**UBTD1 (ubiquitin domain containing 1), Sus scrofa [ENSSSCP00000020755.3]**

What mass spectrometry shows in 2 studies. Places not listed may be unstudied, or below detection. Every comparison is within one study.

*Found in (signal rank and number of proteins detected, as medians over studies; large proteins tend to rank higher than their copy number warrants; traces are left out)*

longissimus dorsi muscle [#2600 of 5100 (1 study)]
pancreatic ductal organoids [#5100 of 8300 (1 study)]

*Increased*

longissimus dorsi muscle of small-body Lijiang pigs; 6 months vs 0 months old, small-body Lijiang pigs: 1.5x (n=3)